TG O-18:2_16:0_16:0

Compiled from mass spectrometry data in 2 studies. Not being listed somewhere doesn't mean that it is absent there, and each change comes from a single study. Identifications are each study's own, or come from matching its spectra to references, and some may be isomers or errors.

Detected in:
whole body (Haemonchus contortus) [1 study]
brown adipose tissue (Mus musculus) [1 study]
liver (Mus musculus) [1 study]